== Rattus norvegicus Acot4 (Acyl-CoA thioesterase 4) ==

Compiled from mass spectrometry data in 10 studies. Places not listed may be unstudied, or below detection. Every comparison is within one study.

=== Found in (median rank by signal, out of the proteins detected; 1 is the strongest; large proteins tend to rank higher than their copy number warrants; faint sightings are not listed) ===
- bone marrow mesenchymal stromal cells	no. 2000 of 7300 (1 study)
- kidney	no. 2000 of 7300 (3 studies, 840 to 3900)
- liver	no. 1800 of 4100 (5 studies, 1700 to 2900)
- kidney tubules	no. 3600 of 5900 (1 study)

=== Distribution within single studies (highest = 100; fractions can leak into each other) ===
- kidney 100, testis 29

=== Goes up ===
- 2 µM tebufenpyrad (24 h) vs DMSO solvent control [primary rat hepatocytes in culture]: 2.4x (n=3)

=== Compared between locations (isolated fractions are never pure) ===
- testis vs kidney [Rattus norvegicus]: 3.3x lower (n=4)